## YBL029C-A (UPF0768 protein YBL029C-A), Saccharomyces cerevisiae [Q3E756]

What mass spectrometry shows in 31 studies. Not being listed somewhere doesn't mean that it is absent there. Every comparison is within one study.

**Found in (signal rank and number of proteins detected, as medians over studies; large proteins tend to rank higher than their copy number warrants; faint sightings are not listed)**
cultured cells — #1800 of 3900 (24 studies, middle half 1400 to 2300)

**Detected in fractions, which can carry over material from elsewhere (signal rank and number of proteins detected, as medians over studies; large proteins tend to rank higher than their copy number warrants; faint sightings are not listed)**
cultured cells, vacuoles — #270 of 2000 (1 study)
cultured cells, vacuolar membrane — #740 of 2600 (1 study)

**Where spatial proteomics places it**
plasma membrane — yeast cells

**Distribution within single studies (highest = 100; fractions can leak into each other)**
fractions of cultured cells: carbonate-washed membranes 100, ER membranes, Rtn1 immunoisolation 89, crude membranes 40, whole 20
fractions of cultured cells: 6,000 g pellet 100, 1,000 g pellet 99, 3,000 g pellet 99, 12,000 g pellet 65, down to 24,000 g pellet 18

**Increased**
wild-type Saccharomyces cerevisiae cells grown in SCD medium; tunicamycin (4 h) vs untreated: 5.1-fold (n=4)
wild-type Saccharomyces cerevisiae cells grown in SCD medium; tunicamycin (4 h) vs untreated, in rpn4 deletion cells: 3.1-fold (n=4)
diploid SK1 budding yeast cells; 5 h vs 0 h in sporulation medium: 2.3-fold (n=3)
diploid SK1 budding yeast cells; 10 h vs 0 h in sporulation medium: 3.4-fold (n=3)
Saccharomyces cerevisiae BY4741 cells; 2 h glycerol at 37°C vs glucose, wild type: 1.8-fold (n=4)
whole-cell homogenate of Saccharomyces cerevisiae (strain SSY122) cells grown in SCD medium; 8 mM DTT (2 h) vs untreated: 1.7-fold (n=3)
whole-cell homogenate of Saccharomyces cerevisiae (strain SSY122) cells grown in SCD medium; 2 ug/ml tunicamycin (3 h) vs untreated: 3.1-fold (n=3)
mitochondria isolated from Saccharomyces cerevisiae YPH499 cells; 37 °C vs 23 °C in wild type: 1.7-fold (n=4)

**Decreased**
Saccharomyces cerevisiae chemostat cultures at dilution rate 0.2 per hour; nitrogen limitation (C/N 50) vs carbon limitation: 1.5-fold (n=2)
clarified lysate of Saccharomyces cerevisiae BY4742 cells from log-phase culture; desiccated and rehydrated soluble fraction vs total lysate: 7.1-fold (n=3)